**NCU01704 (D-xylose 1-dehydrogenase (NADP(+), D-xylono-1,5-lactone-forming)), Neurospora crassa**

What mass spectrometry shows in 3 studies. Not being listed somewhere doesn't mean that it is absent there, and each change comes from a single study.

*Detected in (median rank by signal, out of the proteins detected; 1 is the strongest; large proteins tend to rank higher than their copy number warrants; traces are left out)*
  mycelium [rank 690 of 3600 (1 study)]
  conidia [rank 940 of 3600 (1 study)]
  cultured cells [rank 1300 of 3200 (2 studies, 1300 to 1400)]